Human plasma polar metabolites after antibiotic and bowel-purge microbiota depletion compared with baseline, on a controlled omnivore diet

Healthy adult inpatients eating a controlled omnivore diet took oral vancomycin and neomycin on days 6–8 and drank a polyethylene glycol bowel purge on day 7 to deplete their gut bacteria. Plasma taken on day 9 was compared with plasma from the start of the study. Metabolites were measured by hydrophilic-interaction LC-MS in positive mode.

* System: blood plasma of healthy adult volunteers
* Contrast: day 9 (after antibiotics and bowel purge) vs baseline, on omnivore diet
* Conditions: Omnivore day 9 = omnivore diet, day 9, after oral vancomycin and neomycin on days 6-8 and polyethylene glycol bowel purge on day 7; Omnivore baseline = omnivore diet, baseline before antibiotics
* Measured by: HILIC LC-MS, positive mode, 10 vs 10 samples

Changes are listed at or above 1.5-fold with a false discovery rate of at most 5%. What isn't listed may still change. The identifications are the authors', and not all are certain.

Of 146 compounds tested, none was higher and 2 lower in “Omnivore day 9” than in “Omnivore baseline”.

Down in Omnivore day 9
Trimethylamine N-oxide: 11-fold, 10/10 agree, q=2e-07; Phenylacetylglutamine: 8.7-fold, 10/10 agree, q=0.0002.

Both compounds that fall depend on gut bacteria. Trimethylamine N-oxide is made in the liver from trimethylamine, which microbes release from choline and carnitine. Phenylacetylglutamine forms from microbially produced phenylacetate, which in turn comes from phenylalanine.